Vcp – Transitional endoplasmic reticulum ATPase in Mus musculus (entries 1 to 220 of 660)

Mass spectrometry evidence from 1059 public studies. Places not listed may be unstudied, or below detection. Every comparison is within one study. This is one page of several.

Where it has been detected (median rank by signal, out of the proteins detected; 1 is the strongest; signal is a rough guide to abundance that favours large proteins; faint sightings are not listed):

* spermatocytes | #16 of 7000 (1 study)
* embryo head | #17 of 7400 (1 study)
* spermatogonia | #18 of 5900 (2 studies, 11 to 26)
* cardiac endothelial cells | #14 of 2100 (1 study)
* cortical astrocytes | #25 of 6500 (1 study)
* CLU177 cells | #20 of 4100 (1 study)
* B16-F10 cells | #27 of 7400 (1 study)
* cortical neurons (Mus musculus with West Nile virus) | #23 of 4800 (1 study)
* testis | #23 of 4800 (10 studies, middle half 20 to 31)
* blood progenitor cells | #31 of 8300 (1 study)
* retinal progenitor cells | #25 of 4700 (1 study)
* MutuDC cells | #31 of 6400 (1 study)
* B16 cells | #29 of 5600 (1 study)
* spinal cord neural stem cells | #30 of 5400 (1 study)
* bEnd.3 cells | #30 of 5300 (2 studies, 25 to 35)
* spinal cord stem cell cultures | #29 of 4900 (1 study)
* anterior presomitic mesoderm | #36 of 7500 (1 study)
* posterior presomitic mesoderm | #36 of 7400 (1 study)
* fibroblasts | #34 of 6400 (2 studies, 22 to 45)
* neocortex | #31 of 5100 (1 study)
* head | #33 of 5800 (1 study)
* somites | #38 of 7500 (1 study)
* Ba/F3 cells | #31 of 4900 (3 studies, 29 to 47)
* mini-oocytes | #35 of 6000 (1 study)
* sublingual gland | #28 of 3900 (1 study)
* round spermatids | #37 of 6100 (2 studies, 11 to 63)
* activated B cells | #42 of 7800 (2 studies, 21 to 64)
* cortical cultures (Mus musculus with Human alphaherpesvirus 1) | #31 of 4100 (1 study)
* lung fibroblasts | #41 of 7100 (1 study)
* naive CD4+ T cells | #29 of 3500 (4 studies, 28 to 83)
* activated CD4+ T cells | #34 of 4600 (2 studies, 28 to 41)
* preosteoclasts | #38 of 5600 (1 study)
* gastruloids | #37 of 5000 (1 study)
* hematopoietic stem cells | #21 of 1500 (3 studies, 9 to 89)
* iKras PDAC cells | #40 of 5100 (1 study)
* ovary | #47 of 6900 (2 studies, 36 to 58)
* fetal liver HSPCs | #35 of 3800 (1 study)
* submandibular gland | #36 of 3900 (1 study)
* KPK cells | #36 of 3700 (1 study)
* lung tumor | #42 of 5000 (2 studies, 34 to 51)
* liver endothelial cells | #39 of 4100 (1 study)
* KP-1 cells | #37 of 3600 (1 study)
* AML cells | #46 of 5600 (1 study)
* muscle satellite cells | #32 of 2700 (1 study)
* induced regulatory T cells | #38 of 3800 (1 study)
* neural progenitor cells | #30 of 2400 (3 studies, 19 to 130)
* C2C12 cells | #45 of 4900 (3 studies, 35 to 81)
* Hoxb8-FL cells | #33 of 2600 (1 study)
* bone marrow pro/pre-B cells | #42 of 4200 (1 study)
* NCU10K cells | #39 of 3600 (1 study)
* lacrimal gland | #25 of 1500 (1 study)
* lymph node T cells | #55 of 7000 (1 study)
* kidney medullary cells | #43 of 4200 (1 study)
* lens | #37 of 3100 (2 studies, 34 to 40)
* primary myoblasts | #48 of 5000 (2 studies, 46 to 49)
* pancreatic epithelial cells | #49 of 5400 (1 study)
* type II pneumocytes | #27 of 1600 (1 study)
* cortical thymic epithelial cells | #37 of 2900 (1 study)
* spleen B cells | #53 of 5900 (2 studies, 47 to 59)
* LSK hematopoietic stem and progenitor cells | #28 of 1500 (1 study)
* MPC3 cells | #37 of 2500 (1 study)
* Y1 cells | #43 of 3400 (1 study)
* tenocytes | #60 of 6200 (1 study)
* cortico-hippocampal neurons | #47 of 3800 (1 study)
* pericytes | #54 of 5000 (1 study)
* C2C12 myoblasts | #32 of 1700 (1 study)
* alveolar type 2 cells | #48 of 3700 (1 study)
* cytotoxic T cells | #64 of 6600 (5 studies, 56 to 73)
* peripheral nerve | #43 of 2900 (1 study)
* neuroblastoma tumor | #73 of 8200 (2 studies, 62 to 84)
* dorsal root ganglion macrophages | #35 of 1900 (1 study)
* neural stem cells | #49 of 3600 (4 studies, 29 to 91)
* embryonic cerebral cortex | #64 of 6200 (2 studies, 52 to 77)
* LLC cells | #61 of 5500 (1 study)
* lens fiber cells | #40 of 2300 (1 study)
* osteoclasts | #49 of 3400 (1 study)
* skin fibroblasts | #62 of 5400 (1 study)
* thymus | #75 of 7800 (3 studies, 47 to 97)
* hippocampal slice culture | #36 of 1800 (1 study)
* midbrain | #62 of 5100 (1 study)
* hepatocellular carcinoma tumor | #29 of 1100 (1 study)
* mast cells | #71 of 6600 (1 study)
* sperm | #57 of 4200 (3 studies, 49 to 220)
* alveolar macrophages | #56 of 4000 (1 study)
* olfactory bulb | #54 of 3600 (3 studies, 32 to 180)
* lymph node fibroblastic reticular cells | #47 of 2800 (1 study)
* pancreatic islets | #67 of 5500 (7 studies, 20 to 160)
* cultured hippocampal neurons | #60 of 4400 (1 study)
* pancreatic beta cells | #47 of 2700 (2 studies, 44 to 50)
* tail tendon | #44 of 2300 (1 study)
* pulmonary artery smooth muscle cells | #43 of 2200 (1 study)
* forebrain | #63 of 4700 (2 studies, 38 to 88)
* reprogrammed hepatocytes | #57 of 3800 (1 study)
* T-cell blasts | #60 of 4100 (1 study)
* mixed forebrain culture | #54 of 3300 (1 study)
* E0771 cells | #73 of 6000 (1 study)
* activated splenocytes | #67 of 5000 (1 study)
* NSC-34 cells | #75 of 6300 (1 study)
* prefrontal cortex | #71 of 5600 (4 studies, 43 to 100)
* MC3T3 cells | #21 of 480 (1 study)
* cortical neurons | #67 of 4900 (9 studies, middle half 47 to 90)
* hepatoma cells | #91 of 8600 (1 study)
* podocytes | #72 of 5500 (2 studies, 54 to 91)
* bone marrow monocytes | #63 of 4100 (1 study)
* lung tumor-derived cells | #42 of 1800 (1 study)
* LM3 cells | #75 of 5800 (1 study)
* intestinal organoids | #67 of 4600 (3 studies, 61 to 110)
* lineage-negative bone marrow cells | #63 of 4000 (1 study)
* preMegE bone marrow progenitors | #65 of 4200 (1 study)
* N9 microglia | #80 of 6300 (1 study)
* distal colon | #78 of 6000 (1 study)
* TtT/GF cells | #45 of 2000 (1 study)
* hippocampal graft (Homo sapiens with Mus musculus) | #91 of 7600 (1 study)
* proximal colon | #81 of 5900 (1 study)
* forepaw | #62 of 3500 (1 study)
* dorsal root ganglion | #95 of 7900 (3 studies, 59 to 120)
* NIH-3T3 cells | #68 of 4100 (10 studies, middle half 44 to 94)
* back skin | #65 of 3600 (1 study)
* blastocyst | #70 of 4200 (5 studies, 30 to 160)
* glomeruli | #110 of 9700 (1 study)
* suprachiasmatic nucleus | #42 of 1500 (1 study)
* abscess interface (Mus musculus with Staphylococcus aureus) | #51 of 2200 (1 study)
* ML-1 cells | #92 of 7000 (1 study)
* preCFU-E bone marrow progenitors | #74 of 4400 (1 study)
* full-grown oocytes | #63 of 3200 (2 studies, 60 to 66)
* pancreatic cancer organoids | #80 of 5100 (1 study)
* diaphragm | #88 of 6100 (1 study)
* EpH4 cells | #48 of 1800 (1 study)
* embryonic stem cells | #80 of 4900 (26 studies, middle half 50 to 210)
* blood basophils | #70 of 3700 (1 study)
* cortical cultures | #60 of 2700 (2 studies, 33 to 86)
* peritoneal mast cells | #80 of 4700 (1 study)
* glomerular endothelial cells | #74 of 4000 (1 study)
* colon epithelium (Mus musculus with Citrobacter rodentium) | #94 of 6300 (1 study)
* CD4+ T cells | #93 of 6100 (9 studies, middle half 90 to 220)
* GT1-7 cells | #73 of 3700 (1 study)
* kidney abscess (Mus musculus with Staphylococcus aureus) | #55 of 2100 (1 study)
* Th17 cells | #82 of 4600 (2 studies, 50 to 110)
* late 1-cell embryo | #88 of 5200 (2 studies, 80 to 95)
* spleen | #94 of 6100 (13 studies, middle half 57 to 180)
* thalamus | #87 of 5200 (2 studies, 55 to 120)
* forearm bone | #97 of 6400 (1 study)
* immortalized macrophages | #72 of 3400 (2 studies, 69 to 75)
* spleen T cells | #71 of 3300 (1 study)
* neural retina | #98 of 6200 (2 studies, 75 to 120)
* calvarial osteoblasts | #86 of 4800 (1 study)
* muscle | #73 of 3500 (3 studies, 60 to 110)
* epididymal white adipose tissue | #87 of 4800 (5 studies, 36 to 180)
* cortical GFP-negative cells | #79 of 3900 (2 studies, 73 to 85)
* CD8+ T cells | #100 of 6500 (15 studies, middle half 60 to 190)
* Pfa1 cells | #82 of 4100 (1 study)
* Hoxb8 progenitor cells | #89 of 4800 (1 study)
* MEF cells | #93 of 5100 (1 study)
* late 2-cell embryo | #94 of 5200 (2 studies, 89 to 100)
* embryo | #96 of 5400 (2 studies, 39 to 150)
* ventral tegmental area | #76 of 3200 (1 study)
* liver sinusoidal endothelial cells | #110 of 6500 (1 study)
* germinal vesicle oocytes | #83 of 3800 (2 studies, 81 to 85)
* gonadal adipose tissue | #110 of 6400 (1 study)
* cortical projection neurons | #52 of 1400 (1 study)
* bone marrow-derived dendritic cells (Mus musculus with Murine coronavirus) | #70 of 2600 (1 study)
* bone marrow neutrophils | #85 of 3700 (4 studies, 51 to 140)
* T cells | #100 of 5100 (4 studies, 50 to 190)
* 3T3-L1 adipocytes | #78 of 3000 (1 study)
* rectus femoris muscle | #75 of 2700 (1 study)
* hippocampal neurons | #130 of 7300 (2 studies, 51 to 200)
* cochlea | #53 of 1300 (1 study)
* Th2 cells | #130 of 7200 (2 studies, 66 to 190)
* quadriceps muscle | #84 of 3100 (3 studies, 77 to 710)
* 1-cell embryo | #68 of 2000 (2 studies, 56 to 79)
* embryonic fibroblasts | #110 of 4800 (26 studies, middle half 50 to 150)
* bone marrow inflammatory monocytes | #120 of 6700 (1 study)
* MII oocytes | #94 of 3800 (4 studies, 55 to 130)
* primary neurons | #110 of 5000 (2 studies, 75 to 140)
* colon epithelial cells | #110 of 4700 (5 studies, 24 to 220)
* pre-B cells | #86 of 3000 (2 studies, 27 to 140)
* monocytic MDSCs | #68 of 1900 (1 study)
* calvaria | #110 of 4600 (1 study)
* pelvis | #120 of 6100 (1 study)
* morula | #78 of 2400 (4 studies, 64 to 130)
* lung neutrophils | #100 of 4000 (2 studies)
* bone marrow-derived macrophages | #96 of 3600 (13 studies, middle half 54 to 160)
* cecum | #100 of 4200 (1 study)
* bone marrow-derived dendritic cells | #87 of 2900 (2 studies, 85 to 89)
* subcutaneous white adipose tissue | #130 of 6100 (3 studies, 110 to 240)
* B cells | #130 of 6000 (3 studies, 57 to 180)
* brain | #110 of 4400 (48 studies, middle half 83 to 170)
* cardiac outflow tract | #130 of 6200 (1 study)
* 8-cell embryo | #72 of 1900 (4 studies, 64 to 99)
* peritoneal exudate cells | #110 of 4700 (1 study)
* cerebral cortex | #110 of 4400 (16 studies, middle half 79 to 140)
* lung adenocarcinoma cells | #120 of 5500 (1 study)
* small intestine | #120 of 5200 (3 studies, 94 to 160)
* reticulocytes | #75 of 2000 (1 study)
* flexor digitorum brevis muscle | #69 of 1700 (1 study)
* splenic CD4+ T cells | #70 of 1700 (1 study)
* 2-cell embryo | #74 of 1800 (2 studies, 66 to 83)
* ileum | #69 of 1600 (3 studies, 62 to 100)
* Renca cells | #53 of 920 (1 study)
* lung | #130 of 5000 (22 studies, middle half 74 to 190)
* colon absorptive progenitor cells | #72 of 1600 (1 study)
* retina | #99 of 3100 (15 studies, middle half 63 to 170)
* embryonic heart ventricle | #40 of 500 (1 study)
* kidney (Mus musculus with Mouse kidney parvovirus) | #82 of 2100 (1 study)
* colon crypt stem cells | #72 of 1600 (1 study)
* circle of Willis | #110 of 4000 (1 study)
* oocytes | #82 of 2000 (8 studies, middle half 58 to 110)
* seminal vesicle | #43 of 560 (1 study)
* sciatic nerve | #140 of 5500 (6 studies, 39 to 260)
* CGR8 cells | #140 of 6000 (1 study)
* RIL-175 cells | #81 of 1900 (1 study)
* 4-cell embryo | #78 of 1700 (4 studies, 65 to 90)
* large intestine | #160 of 7300 (1 study)
* gonadal white adipocytes | #160 of 7600 (1 study)
* inhibitory forebrain neurons | #120 of 3800 (1 study)
* natural killer cells | #130 of 4600 (2 studies, 120 to 140)
* brain endothelial cells | #110 of 3100 (7 studies, 24 to 160)
* hippocampus | #120 of 4100 (47 studies, middle half 80 to 200)
* colon secretory progenitor cells | #65 of 1100 (1 study)
* RAW264.7 cells (Mus musculus with Streptococcus suis) | #100 of 2800 (1 study)